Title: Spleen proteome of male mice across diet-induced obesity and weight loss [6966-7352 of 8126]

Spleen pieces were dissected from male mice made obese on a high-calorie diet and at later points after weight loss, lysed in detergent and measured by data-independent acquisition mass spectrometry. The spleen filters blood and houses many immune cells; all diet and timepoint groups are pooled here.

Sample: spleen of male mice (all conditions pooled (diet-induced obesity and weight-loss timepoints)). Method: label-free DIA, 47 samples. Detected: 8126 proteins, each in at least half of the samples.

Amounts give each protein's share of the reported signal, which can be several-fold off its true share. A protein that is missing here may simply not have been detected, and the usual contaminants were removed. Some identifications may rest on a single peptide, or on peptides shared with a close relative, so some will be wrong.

Jmy (Junction-mediating and -regulatory protein): 3.4 ppm; Rsbn1 (Lysine-specific demethylase 9): 3.4 ppm; Wwox (WW domain-containing oxidoreductase): 3.4 ppm; Fpr1 (fMet-Leu-Phe receptor): 3.4 ppm, seen in 32 of 47; Pdzd8 (PDZ domain-containing protein 8): 3.4 ppm; Mcrs1 (Microspherule protein 1): 3.4 ppm; Acvrl1 (Activin receptor type-1-like): 3.4 ppm; Med31 (Mediator of RNA polymerase II transcription subunit 31): 3.4 ppm; Papolg (Poly(A) polymerase gamma): 3.4 ppm, seen in 38 of 47; Smg6 (Telomerase-binding protein EST1A): 3.4 ppm; Kif1a (Kinesin-like protein KIF1A): 3.4 ppm, seen in 34 of 47; Cdk14 (Cyclin-dependent kinase 14): 3.4 ppm; Asb2 (Ankyrin repeat and SOCS box protein 2): 3.4 ppm; Riok2 (Serine/threonine-protein kinase RIO2): 3.4 ppm; Bicd1 (Protein bicaudal D homolog 1): 3.4 ppm, seen in 25 of 47; Tal1 (T-cell acute lymphocytic leukemia protein 1 homolog): 3.4 ppm, seen in 37 of 47; Med13 (Mediator of RNA polymerase II transcription subunit 13): 3.4 ppm; Mlh1 (DNA mismatch repair protein Mlh1): 3.4 ppm; Shprh (E3 ubiquitin-protein ligase SHPRH): 3.4 ppm; Fundc1 (FUN14 domain-containing protein 1): 3.4 ppm; Znf652 (Zinc finger protein 652): 3.4 ppm; St3gal1 (CMP-N-acetylneuraminate-beta-galactosamide-alpha-2,3-sialyltransferase 1): 3.4 ppm; Surf2 (Surfeit locus protein 2): 3.4 ppm.
Gna15 (Guanine nucleotide-binding protein subunit alpha-15): 3.4 ppm; Gimap3 (GTPase IMAP family member 3): 3.4 ppm, seen in 38 of 47; Zdhhc13 (Palmitoyltransferase ZDHHC13): 3.4 ppm, seen in 45 of 47; Mapt (Microtubule-associated protein tau): 3.4 ppm; Tmem204 (Transmembrane protein 204): 3.4 ppm, seen in 41 of 47; Syt1/Syt2 (Synaptotagmin-1): 3.4 ppm, seen in 37 of 47; Kifap3 (Kinesin-associated protein 3): 3.4 ppm; Grip1 (Glutamate receptor-interacting protein 1): 3.4 ppm, seen in 39 of 47; Cwf19l2 (CWF19-like protein 2): 3.4 ppm; Adcy5 (Adenylate cyclase type 5): 3.4 ppm; Tnrc6a (Trinucleotide repeat-containing gene 6A protein): 3.4 ppm; Csgalnact2 (Chondroitin sulfate N-acetylgalactosaminyltransferase 2): 3.4 ppm; P3h1 (Prolyl 3-hydroxylase 1): 3.4 ppm; Gramd1a (Protein Aster-A): 3.4 ppm, seen in 43 of 47; Pstpip2 (Proline-serine-threonine phosphatase-interacting protein 2): 3.4 ppm; Zfp36l1 (mRNA decay activator protein ZFP36L1): 3.3 ppm, seen in 33 of 47; Gabpb1 (GA-binding protein subunit beta-1): 3.3 ppm; Ifi211 (Interferon-activable protein 211): 3.3 ppm; Klhl9 (Kelch-like protein 9): 3.3 ppm, seen in 43 of 47; Ark2n (Protein ARK2N): 3.3 ppm; Mppe1 (Metallophosphoesterase 1): 3.3 ppm; Noa1 (Nitric oxide-associated protein 1): 3.3 ppm; Tbc1d7 (TBC1 domain family member 7): 3.3 ppm, seen in 43 of 47.
Ptch2 (Protein patched homolog 2): 3.3 ppm, seen in 24 of 47; Nthl1 (Endonuclease III-like protein 1): 3.3 ppm, seen in 33 of 47; Phkg2 (Phosphorylase b kinase gamma catalytic chain, liver/testis isoform): 3.3 ppm; Them4 (Acyl-coenzyme A thioesterase THEM4): 3.3 ppm; Srek1ip1 (Protein SREK1IP1): 3.3 ppm; Etv3 (ETS translocation variant 3): 3.3 ppm; Bend5 (BEN domain-containing protein 5): 3.3 ppm; Ddx59 (Probable ATP-dependent RNA helicase DDX59): 3.3 ppm; Foxp4 (Forkhead box protein P4): 3.3 ppm, seen in 43 of 47; Hax1 (HCLS1-associated protein X-1): 3.3 ppm; Myl6b (Myosin light chain 6B): 3.3 ppm, seen in 41 of 47; Trio (Triple functional domain protein): 3.3 ppm; Rnf220 (E3 ubiquitin-protein ligase Rnf220): 3.3 ppm, seen in 46 of 47; Mapk11 (Mitogen-activated protein kinase 11): 3.3 ppm; Ell (RNA polymerase II elongation factor ELL): 3.3 ppm; Atf2 (Cyclic AMP-dependent transcription factor ATF-2): 3.3 ppm; Alg1 (Chitobiosyldiphosphodolichol beta-mannosyltransferase): 3.3 ppm; Lrrn4 (Leucine-rich repeat neuronal protein 4): 3.3 ppm, seen in 36 of 47; Arhgap24 (Rho GTPase-activating protein 24): 3.3 ppm; Rasa2 (Ras GTPase-activating protein 2): 3.3 ppm; Med6 (Mediator of RNA polymerase II transcription subunit 6): 3.3 ppm, seen in 39 of 47; Pacsin3 (Protein kinase C and casein kinase II substrate protein 3): 3.3 ppm, seen in 43 of 47; Kif21b (Kinesin-like protein KIF21B): 3.3 ppm.
Dock9 (Dedicator of cytokinesis protein 9): 3.3 ppm; Arap3 (Arf-GAP with Rho-GAP domain, ANK repeat and PH domain-containing protein 3): 3.3 ppm; Ace (Angiotensin-converting enzyme): 3.3 ppm; Dtnb (Dystrobrevin beta): 3.3 ppm; Tinf2 (TERF1-interacting nuclear factor 2): 3.3 ppm; Bfar (Bifunctional apoptosis regulator): 3.3 ppm; Aspa (Aspartoacylase): 3.3 ppm, seen in 41 of 47; B3glct (Beta-1,3-glucosyltransferase): 3.3 ppm, seen in 46 of 47; Galnt4 (Polypeptide N-acetylgalactosaminyltransferase 4): 3.3 ppm, seen in 44 of 47; Rbm45 (RNA-binding protein 45): 3.3 ppm; Gan (Gigaxonin): 3.3 ppm, seen in 43 of 47; Emsy (BRCA2-interacting transcriptional repressor EMSY): 3.3 ppm; Slc6a4 (Sodium-dependent serotonin transporter): 3.3 ppm, seen in 42 of 47; Ror2 (Tyrosine-protein kinase transmembrane receptor ROR2): 3.3 ppm, seen in 46 of 47; Frmd4a (FERM domain-containing protein 4A): 3.3 ppm; Sec14l1 (SEC14-like protein 1): 3.2 ppm, seen in 45 of 47; Arhgef17 (Rho guanine nucleotide exchange factor 17): 3.2 ppm; Tusc1 (Tumor suppressor candidate gene 1 protein homolog): 3.2 ppm, seen in 44 of 47; Arnt (Aryl hydrocarbon receptor nuclear translocator): 3.2 ppm, seen in 45 of 47; Rufy2 (RUN and FYVE domain-containing protein 2): 3.2 ppm, seen in 46 of 47; Acad11 (Acyl-CoA dehydrogenase family member 11): 3.2 ppm; Asb3 (Ankyrin repeat and SOCS box protein 3): 3.2 ppm; Mrpl35 (Large ribosomal subunit protein bL35m): 3.2 ppm, seen in 41 of 47.
Glcci1 (Glucocorticoid-induced transcript 1 protein): 3.2 ppm; Alg6 (Dolichyl pyrophosphate Man9GlcNAc2 alpha-1,3-glucosyltransferase): 3.2 ppm, seen in 32 of 47; Tbc1d25 (TBC1 domain family member 25): 3.2 ppm, seen in 44 of 47; Mttp (Microsomal triglyceride transfer protein large subunit): 3.2 ppm; Slc17a5 (Sialin): 3.2 ppm, seen in 34 of 47; Fchsd1 (F-BAR and double SH3 domains protein 1): 3.2 ppm; Cacfd1 (Calcium channel flower homolog): 3.2 ppm, seen in 32 of 47; Atpaf2 (ATP synthase mitochondrial F1 complex assembly factor 2): 3.2 ppm; Nrp2 (Neuropilin-2): 3.2 ppm, seen in 43 of 47; Xaf1 (XIAP-associated factor 1): 3.2 ppm; Ric1 (Guanine nucleotide exchange factor subunit RIC1): 3.2 ppm; Timm17a (Mitochondrial import inner membrane translocase subunit Tim17-A): 3.2 ppm, seen in 39 of 47; Cntrob (Centrobin): 3.2 ppm; Cpeb4 (Cytoplasmic polyadenylation element-binding protein 4): 3.2 ppm; Kmt2a (Histone-lysine N-methyltransferase 2A): 3.2 ppm; Zfand2b (AN1-type zinc finger protein 2B): 3.2 ppm; Tnfrsf14 (Tumor necrosis factor receptor superfamily member 14): 3.2 ppm, seen in 44 of 47; Fbxl15 (F-box/LRR-repeat protein 15): 3.2 ppm, seen in 32 of 47; Esco1 (N-acetyltransferase ESCO1): 3.2 ppm; Pmm1 (Phosphomannomutase 1): 3.2 ppm, seen in 45 of 47; Pdzd11 (PDZ domain-containing protein 11): 3.2 ppm, seen in 37 of 47; Mast3 (Microtubule-associated serine/threonine-protein kinase 3): 3.2 ppm; Tpst1 (Protein-tyrosine sulfotransferase 1): 3.2 ppm, seen in 44 of 47.
Ahdc1 (Transcription factor Gibbin): 3.2 ppm; Slc6a9 (Sodium- and chloride-dependent glycine transporter 1): 3.2 ppm, seen in 37 of 47; Crtc3 (CREB-regulated transcription coactivator 3): 3.2 ppm, seen in 45 of 47; Cfap298 (Cilia- and flagella-associated protein 298): 3.2 ppm; Lrrc8d (Volume-regulated anion channel subunit LRRC8D): 3.2 ppm, seen in 34 of 47; Rit1 (GTP-binding protein Rit1): 3.2 ppm; Egln1 (Egl nine homolog 1): 3.2 ppm; Pmf1 (Polyamine-modulated factor 1): 3.2 ppm; Haus2 (HAUS augmin-like complex subunit 2): 3.2 ppm; Nav1 (Neuron navigator 1): 3.2 ppm; Cln3 (Battenin): 3.2 ppm; Slc39a1 (Zinc transporter ZIP1): 3.2 ppm; Nt5dc3 (5'-nucleotidase domain-containing protein 3): 3.2 ppm; Rfxank (DNA-binding protein RFXANK): 3.1 ppm, seen in 43 of 47; Rsrc2 (Arginine/serine-rich coiled-coil protein 2): 3.1 ppm, seen in 42 of 47; Msi1 (RNA-binding protein Musashi homolog 1): 3.1 ppm, seen in 27 of 47; Hcfc2 (Host cell factor 2): 3.1 ppm, seen in 38 of 47; Adcy7 (Adenylate cyclase type 7): 3.1 ppm; Spice1 (Spindle and centriole-associated protein 1): 3.1 ppm; Polm (DNA-directed DNA/RNA polymerase mu): 3.1 ppm; Rpain (RPA-interacting protein): 3.1 ppm; Osmr (Oncostatin-M-specific receptor subunit beta): 3.1 ppm, seen in 44 of 47; Nfrkb (Nuclear factor related to kappa-B-binding protein): 3.1 ppm.
Arhgap6 (Rho GTPase-activating protein 6): 3.1 ppm; Pign (GPI ethanolamine phosphate transferase 1): 3.1 ppm, seen in 38 of 47; Plekhg2 (Pleckstrin homology domain-containing family G member 2): 3.1 ppm; Sectm1a (Secreted and transmembrane protein 1A): 3.1 ppm, seen in 30 of 47; Upp1 (Uridine phosphorylase 1): 3.1 ppm, seen in 45 of 47; C1ra (Complement C1r-A subcomponent): 3.1 ppm; Or5p58 (Olfactory receptor 5P58): 3.1 ppm, seen in 28 of 47; Foxo3 (Forkhead box protein O3): 3.1 ppm; Map3k11 (Mitogen-activated protein kinase kinase kinase 11): 3.1 ppm, seen in 31 of 47; Tipin (TIMELESS-interacting protein): 3.1 ppm; Slc36a1 (Proton-coupled amino acid transporter 1): 3.1 ppm; Klhl25 (Kelch-like protein 25): 3.1 ppm, seen in 46 of 47; Aebp1 (Adipocyte enhancer-binding protein 1): 3.1 ppm; Fam169b (Protein FAM169B): 3.1 ppm, seen in 42 of 47; Cdh3 (Cadherin-3): 3.1 ppm; Wdr90 (WD repeat-containing protein 90): 3.1 ppm, seen in 44 of 47; Ptprg (Receptor-type tyrosine-protein phosphatase gamma): 3.1 ppm; Samd4b (Protein Smaug homolog 2): 3.1 ppm; Prmt9 (Protein arginine N-methyltransferase 9): 3.1 ppm; Urgcp (Up-regulator of cell proliferation): 3.1 ppm; Rictor (Rapamycin-insensitive companion of mTOR): 3.1 ppm; Ccl6 (C-C motif chemokine 6): 3.1 ppm, seen in 45 of 47; Eif4enif1 (Eukaryotic translation initiation factor 4E transporter): 3.1 ppm.
Lrrc32 (Transforming growth factor beta activator LRRC32): 3.1 ppm; Gtpbp10 (GTP-binding protein 10): 3.1 ppm, seen in 42 of 47; Ccdc186 (Coiled-coil domain-containing protein 186): 3.1 ppm, seen in 43 of 47; Th (Tyrosine 3-monooxygenase): 3.1 ppm; Bhmt (Betaine--homocysteine S-methyltransferase 1): 3.1 ppm, seen in 31 of 47; Art4 (Ecto-ADP-ribosyltransferase 4): 3.1 ppm; Slc10a7 (Sodium/bile acid cotransporter 7): 3.1 ppm; Ckmt2 (Creatine kinase S-type, mitochondrial): 3.1 ppm, seen in 43 of 47; Ptpn14 (Tyrosine-protein phosphatase non-receptor type 14): 3.1 ppm; Tcp11l1 (T-complex protein 11-like protein 1): 3.1 ppm; Znf609 (Zinc finger protein 609): 3.1 ppm, seen in 43 of 47; Ctsf (Cathepsin F): 3.1 ppm, seen in 46 of 47; Rab11a (Ras-related protein Rab-11A): 3.1 ppm; Tmbim1 (Protein lifeguard 3): 3.1 ppm, seen in 37 of 47; Azi2 (5-azacytidine-induced protein 2): 3.1 ppm; Lpin1 (Phosphatidate phosphatase LPIN1): 3.1 ppm; Nfx1 (Transcriptional repressor NF-X1): 3.1 ppm; Slc4a2 (Anion exchange protein 2): 3.1 ppm; Mmp23 (Matrix metalloproteinase-23): 3.1 ppm, seen in 45 of 47; Polr3d (DNA-directed RNA polymerase III subunit RPC4): 3 ppm, seen in 45 of 47; Derpc (Decreased expression in renal and prostate cancer protein): 3 ppm, seen in 37 of 47; Nes (Nestin): 3 ppm; C2 (Complement C2): 3 ppm, seen in 46 of 47.
Msrb1 (Methionine-R-sulfoxide reductase B1): 3 ppm, seen in 26 of 47; Fam76a (Protein FAM76A): 3 ppm, seen in 46 of 47; Ppp1r37 (Protein phosphatase 1 regulatory subunit 37): 3 ppm, seen in 46 of 47; Arhgap35 (Rho GTPase-activating protein 35): 3 ppm; Timeless (Protein timeless homolog): 3 ppm; Cenpp (Centromere protein P): 3 ppm, seen in 45 of 47; Ptprs (Receptor-type tyrosine-protein phosphatase S): 3 ppm, seen in 45 of 47; Slc23a2 (Solute carrier family 23 member 2): 3 ppm; Cdh13 (Cadherin-13): 3 ppm; Tep1 (Telomerase protein component 1): 3 ppm; Gas2l1 (GAS2-like protein 1): 3 ppm, seen in 45 of 47; Rnf25 (E3 ubiquitin-protein ligase RNF25): 3 ppm; Gpc1 (Glypican-1): 3 ppm; Fam174a (Membrane protein FAM174A): 3 ppm; Afmid (Kynurenine formamidase): 3 ppm, seen in 46 of 47; Txlnb (Beta-taxilin): 3 ppm, seen in 31 of 47; Pld1 (Phospholipase D1): 3 ppm; Pcmtd2 (Protein-L-isoaspartate O-methyltransferase domain-containing protein 2): 3 ppm, seen in 42 of 47; Oasl2 (2'-5'-oligoadenylate synthase-like protein 2): 3 ppm, seen in 38 of 47; Chd6 (Chromodomain-helicase-DNA-binding protein 6): 3 ppm; Gpank1 (G patch domain and ankyrin repeat-containing protein 1): 3 ppm, seen in 35 of 47; Nemp2 (Nuclear envelope integral membrane protein 2): 3 ppm, seen in 42 of 47; Hivep2 (Transcription factor HIVEP2): 3 ppm.
Rlig1 (RNA ligase 1): 3 ppm, seen in 27 of 47; Mettl21A (Protein N-lysine methyltransferase METTL21A): 3 ppm, seen in 45 of 47; Cdc42ep4 (Cdc42 effector protein 4): 3 ppm, seen in 42 of 47; Ghdc (GH3 domain-containing protein): 3 ppm; Stambpl1 (AMSH-like protease): 3 ppm, seen in 41 of 47; Peli1 (E3 ubiquitin-protein ligase pellino homolog 1): 3 ppm, seen in 45 of 47; Epb41l1 (Band 4.1-like protein 1): 3 ppm; Dhrs3 (Short-chain dehydrogenase/reductase 3): 3 ppm, seen in 46 of 47; Sp4 (Transcription factor Sp4): 3 ppm, seen in 41 of 47; Rnf115 (E3 ubiquitin-protein ligase RNF115): 3 ppm; Pram1 (PML-RARA-regulated adapter molecule 1): 3 ppm; Mrps12 (Small ribosomal subunit protein uS12m): 3 ppm; Golga4 (Golgin subfamily A member 4): 3 ppm; Mthfsd (Methenyltetrahydrofolate synthase domain-containing protein): 3 ppm, seen in 34 of 47; Prkag2 (5'-AMP-activated protein kinase subunit gamma-2): 3 ppm; Mns1 (Meiosis-specific nuclear structural protein 1): 3 ppm, seen in 41 of 47; Fam20b (Glycosaminoglycan xylosylkinase): 2.9 ppm; Map4k3 (Mitogen-activated protein kinase kinase kinase kinase 3): 2.9 ppm, seen in 42 of 47; Tmem9 (Proton-transporting V-type ATPase complex assembly regulator TMEM9): 2.9 ppm, seen in 29 of 47; Rad1 (Cell cycle checkpoint protein RAD1): 2.9 ppm, seen in 35 of 47; Zbtb46 (Zinc finger and BTB domain-containing protein 46): 2.9 ppm, seen in 46 of 47; Ogfod1 (Prolyl 3-hydroxylase OGFOD1): 2.9 ppm; Arhgef25 (Rho guanine nucleotide exchange factor 25): 2.9 ppm, seen in 43 of 47.
Eif1ad (Probable RNA-binding protein EIF1AD): 2.9 ppm; Tm7sf3 (Transmembrane 7 superfamily member 3): 2.9 ppm, seen in 45 of 47; Cep55 (Centrosomal protein of 55 kDa): 2.9 ppm, seen in 28 of 47; Cyp39a1 (24-hydroxycholesterol 7-alpha-hydroxylase): 2.9 ppm; Gas7 (Growth arrest-specific protein 7): 2.9 ppm; Foxj2 (Forkhead box protein J2): 2.9 ppm; Zmym4 (Zinc finger MYM-type protein 4): 2.9 ppm; Nadsyn1 (Glutamine-dependent NAD(+) synthetase): 2.9 ppm; Naa16 (N-alpha-acetyltransferase 16, NatA auxiliary subunit): 2.9 ppm; Sema7a (Semaphorin-7A): 2.9 ppm, seen in 44 of 47; Sbf2 (Myotubularin-related protein 13): 2.9 ppm; Mmp14 (Matrix metalloproteinase-14): 2.9 ppm, seen in 46 of 47; Mphosph6 (M-phase phosphoprotein 6): 2.9 ppm; Znf431 (Zinc finger protein 431): 2.9 ppm, seen in 24 of 47; Kat6a (Histone acetyltransferase KAT6A): 2.9 ppm; Gpat4 (Glycerol-3-phosphate acyltransferase 4): 2.9 ppm; Mbtd1 (MBT domain-containing protein 1): 2.9 ppm; Pam (Peptidyl-glycine alpha-amidating monooxygenase): 2.9 ppm, seen in 45 of 47; Atg13 (Autophagy-related protein 13): 2.9 ppm; St14 (Suppressor of tumorigenicity 14 protein homolog): 2.9 ppm, seen in 36 of 47; Tlr8 (Toll-like receptor 8): 2.9 ppm, seen in 41 of 47; Lsm5 (U6 snRNA-associated Sm-like protein LSm5): 2.9 ppm, seen in 43 of 47; Cic (Protein capicua homolog): 2.9 ppm.
Dhrs13 (Dehydrogenase/reductase SDR family member 13): 2.9 ppm; Atg16l2 (Protein Atg16l2): 2.9 ppm, seen in 46 of 47; Mnat1 (CDK-activating kinase assembly factor MAT1): 2.9 ppm; Rad18 (E3 ubiquitin-protein ligase RAD18): 2.9 ppm, seen in 43 of 47; Irak1 (Interleukin-1 receptor-associated kinase 1): 2.9 ppm; Epha2 (Ephrin type-A receptor 2): 2.9 ppm, seen in 39 of 47; Gramd1b (Protein Aster-B): 2.9 ppm; Frmd4b (FERM domain-containing protein 4B): 2.9 ppm; Il18bp (Interleukin-18-binding protein): 2.9 ppm, seen in 38 of 47; Brca1 (Breast cancer type 1 susceptibility protein homolog): 2.9 ppm, seen in 44 of 47; Kif22 (Kinesin-like protein KIF22): 2.8 ppm, seen in 46 of 47; Tmcc1 (Transmembrane and coiled-coil domains protein 1): 2.8 ppm, seen in 44 of 47; Prorp (Mitochondrial ribonuclease P catalytic subunit): 2.8 ppm; Ncoa7 (Nuclear receptor coactivator 7): 2.8 ppm; Clec4g (C-type lectin domain family 4 member G): 2.8 ppm, seen in 36 of 47; Timp2 (Metalloproteinase inhibitor 2): 2.8 ppm, seen in 34 of 47; Aldh1l2 (Mitochondrial 10-formyltetrahydrofolate dehydrogenase): 2.8 ppm; B4galt7 (Beta-1,4-galactosyltransferase 7): 2.8 ppm, seen in 45 of 47; Znf513 (Zinc finger protein 513): 2.8 ppm, seen in 44 of 47; Med9 (Mediator of RNA polymerase II transcription subunit 9): 2.8 ppm, seen in 46 of 47; Mon1a (Vacuolar fusion protein MON1 homolog A): 2.8 ppm; Thnsl1 (Threonine synthase-like 1): 2.8 ppm, seen in 45 of 47; Rsrp1 (Arginine/serine-rich protein 1): 2.8 ppm, seen in 42 of 47.
Mtfp1 (Mitochondrial fission process protein 1): 2.8 ppm, seen in 41 of 47; Lyst (Lysosomal-trafficking regulator): 2.8 ppm; Serpina7 (Thyroxine-binding globulin): 2.8 ppm, seen in 42 of 47; Dbndd2 (Dysbindin domain-containing protein 2): 2.8 ppm, seen in 38 of 47; Lpl (Lipoprotein lipase): 2.8 ppm, seen in 45 of 47; Chst14 (Carbohydrate sulfotransferase 14): 2.8 ppm, seen in 43 of 47; Tango6 (Transport and Golgi organization protein 6 homolog): 2.8 ppm; Mylk3 (Myosin light chain kinase 3): 2.8 ppm; Bola3 (BolA-like protein 3): 2.8 ppm; Cgnl1 (Cingulin-like protein 1): 2.8 ppm; St3gal6 (Type 2 lactosamine alpha-2,3-sialyltransferase): 2.8 ppm; Pik3r2 (Phosphatidylinositol 3-kinase regulatory subunit beta): 2.8 ppm, seen in 46 of 47; Shroom3 (Protein Shroom3): 2.8 ppm; Dpy19l3 (Protein C-mannosyl-transferase DPY19L3): 2.8 ppm, seen in 37 of 47; Entr1 (Endosome-associated-trafficking regulator 1): 2.8 ppm; Cit (Citron Rho-interacting kinase): 2.8 ppm, seen in 45 of 47; Birc5 (Baculoviral IAP repeat-containing protein 5): 2.8 ppm, seen in 36 of 47; Rbm12b1 (RNA-binding protein 12B-A): 2.8 ppm; N4bp1 (NEDD4-binding protein 1): 2.8 ppm; Ccr5 (C-C chemokine receptor type 5): 2.8 ppm, seen in 43 of 47; Chtf18 (Chromosome transmission fidelity protein 18 homolog): 2.8 ppm; Txlng (Gamma-taxilin): 2.8 ppm, seen in 44 of 47; Unk (RING finger protein unkempt homolog): 2.8 ppm, seen in 44 of 47.
Fbxo9 (F-box only protein 9): 2.8 ppm, seen in 35 of 47; Dnajb9 (DnaJ homolog subfamily B member 9): 2.8 ppm, seen in 42 of 47; Efnb2 (Ephrin-B2): 2.8 ppm, seen in 45 of 47; Dnah1 (Dynein axonemal heavy chain 1): 2.8 ppm, seen in 44 of 47; Mocos (Molybdenum cofactor sulfurase): 2.7 ppm, seen in 46 of 47; Rasal1 (RasGAP-activating-like protein 1): 2.7 ppm; Cerk (Ceramide kinase): 2.7 ppm; Wdr47 (WD repeat-containing protein 47): 2.7 ppm; Lipt2 (Octanoyl-[acyl-carrier-protein]:protein N-octanoyltransferase LIPT2, mitochondrial): 2.7 ppm, seen in 41 of 47; Hsd17b7 (3-keto-steroid reductase/17-beta-hydroxysteroid dehydrogenase 7): 2.7 ppm; Lrif1 (Ligand-dependent nuclear receptor-interacting factor 1): 2.7 ppm, seen in 43 of 47; Fndc3b (Fibronectin type III domain-containing protein 3B): 2.7 ppm, seen in 46 of 47; Trim2 (Tripartite motif-containing protein 2): 2.7 ppm, seen in 43 of 47; Prf1 (Perforin-1): 2.7 ppm, seen in 44 of 47; Mrtfa (Myocardin-related transcription factor A): 2.7 ppm; Tyrobp (TYRO protein tyrosine kinase-binding protein): 2.7 ppm, seen in 43 of 47; Katna1 (Katanin p60 ATPase-containing subunit A1): 2.7 ppm, seen in 42 of 47; Podxl (Podocalyxin): 2.7 ppm, seen in 46 of 47; Ammecr1l (AMMECR1-like protein): 2.7 ppm, seen in 39 of 47; Tmlhe (Trimethyllysine dioxygenase, mitochondrial): 2.7 ppm; Pnpla6 (Patatin-like phospholipase domain-containing protein 6): 2.7 ppm; Custos (Protein CUSTOS): 2.7 ppm; Slc35a1 (CMP-sialic acid transporter): 2.7 ppm.
Zcrb1 (Zinc finger CCHC-type and RNA-binding motif-containing protein 1): 2.7 ppm, seen in 46 of 47; Sowahc (Ankyrin repeat domain-containing protein SOWAHC): 2.7 ppm; Hyal2 (Hyaluronidase-2): 2.7 ppm, seen in 38 of 47; Ccdc174 (Coiled-coil domain-containing protein 174): 2.7 ppm, seen in 34 of 47; Chst1 (Carbohydrate sulfotransferase 1): 2.7 ppm, seen in 28 of 47; Hook1 (Protein Hook homolog 1): 2.7 ppm; Arhgap10 (Rho GTPase-activating protein 10): 2.7 ppm; Bcor (BCL-6 corepressor): 2.7 ppm, seen in 42 of 47; Nsd2 (Histone-lysine N-methyltransferase NSD2): 2.7 ppm; Msl3 (MSL complex subunit 3): 2.7 ppm; Pdgfra (Platelet-derived growth factor receptor alpha): 2.7 ppm; Nab1 (NGFI-A-binding protein 1): 2.7 ppm, seen in 32 of 47; Arel1 (Apoptosis-resistant E3 ubiquitin protein ligase 1): 2.7 ppm; Pphln1 (Periphilin-1): 2.7 ppm; Ndufaf6 (NADH dehydrogenase (ubiquinone) complex I, assembly factor 6): 2.7 ppm, seen in 39 of 47; Gtf2h3 (General transcription factor IIH subunit 3): 2.7 ppm; Herc6 (E3 ISG15--protein ligase Herc6): 2.7 ppm, seen in 40 of 47; Tpsb2 (Tryptase beta-2): 2.7 ppm, seen in 38 of 47; Tanc1 (Protein TANC1): 2.7 ppm; Wdtc1 (WD and tetratricopeptide repeats protein 1): 2.7 ppm; Rps6kc1 (Ribosomal protein S6 kinase delta-1): 2.7 ppm; Tbc1d8 (TBC1 domain family member 8): 2.7 ppm; Polg (DNA polymerase subunit gamma-1): 2.7 ppm.
Asxl2 (Putative Polycomb group protein ASXL2): 2.7 ppm, seen in 37 of 47; Pgap3 (GPI-specific phospholipase A2-like PGAP3): 2.6 ppm, seen in 32 of 47; Sbno2 (Protein strawberry notch homolog 2): 2.6 ppm, seen in 46 of 47; B3gnt8 (UDP-GlcNAc:betaGal beta-1,3-N-acetylglucosaminyltransferase 8): 2.6 ppm; Pcp4l1 (Purkinje cell protein 4-like protein 1): 2.6 ppm; Nudt13 (NAD(P)H pyrophosphatase NUDT13, mitochondrial): 2.6 ppm, seen in 44 of 47; Mfsd14a (Hippocampus abundant transcript 1 protein): 2.6 ppm, seen in 41 of 47; Cers1 (Ceramide synthase 1): 2.6 ppm, seen in 25 of 47; Slamf6 (SLAM family member 6): 2.6 ppm, seen in 46 of 47; Kif21a (Kinesin-like protein KIF21A): 2.6 ppm; Srpk3 (SRSF protein kinase 3): 2.6 ppm; Cbx6 (Chromobox protein homolog 6): 2.6 ppm; Gpatch4 (G patch domain-containing protein 4): 2.6 ppm; Irf7 (Interferon regulatory factor 7): 2.6 ppm; Gid4 (Glucose-induced degradation protein 4 homolog): 2.6 ppm, seen in 27 of 47; Gpihbp1 (Glycosylphosphatidylinositol-anchored high density lipoprotein-binding protein 1): 2.6 ppm; Ythdf2 (YTH domain-containing family protein 2): 2.6 ppm; Plxnb1 (Plexin-B1): 2.6 ppm, seen in 38 of 47; Med7 (Mediator of RNA polymerase II transcription subunit 7): 2.6 ppm; Znf280c (Zinc finger protein 280C): 2.6 ppm; Igfals (Insulin-like growth factor-binding protein complex acid labile subunit): 2.6 ppm, seen in 45 of 47; Nlrc5 (Protein NLRC5): 2.6 ppm, seen in 26 of 47; Peds1 (Plasmanylethanolamine desaturase 1): 2.6 ppm.
Cnnm3 (Metal transporter CNNM3): 2.6 ppm; Galnt12 (Polypeptide N-acetylgalactosaminyltransferase 12): 2.6 ppm, seen in 46 of 47; Pet100 (Protein PET100 homolog, mitochondrial): 2.6 ppm, seen in 45 of 47; Tmem163 (Transmembrane protein 163): 2.6 ppm, seen in 46 of 47; Morc2a (ATPase MORC2A): 2.6 ppm; Mllt3 (Protein AF-9): 2.6 ppm, seen in 45 of 47; Smarcad1 (SWI/SNF-related matrix-associated actin-dependent regulator of chromatin subfamily A containing DEAD/H box 1): 2.6 ppm; Plekhm2 (Pleckstrin homology domain-containing family M member 2): 2.6 ppm; Dcun1d2 (DCN1-like protein 2): 2.6 ppm; Tbc1d9 (TBC1 domain family member 9): 2.6 ppm, seen in 40 of 47; Cmip (C-Maf-inducing protein): 2.6 ppm, seen in 34 of 47; Abca7 (ATP-binding cassette sub-family A member 7): 2.6 ppm; Cnnm2 (Metal transporter CNNM2): 2.6 ppm; Arid4b (AT-rich interactive domain-containing protein 4B): 2.6 ppm; Rab3b (Ras-related protein Rab-3B): 2.6 ppm, seen in 44 of 47; Egfl7 (Epidermal growth factor-like protein 7): 2.6 ppm, seen in 42 of 47; Ift140 (Intraflagellar transport protein 140 homolog): 2.6 ppm; Map2 (Microtubule-associated protein 2): 2.6 ppm, seen in 37 of 47; Laptm5 (Lysosomal-associated transmembrane protein 5): 2.6 ppm.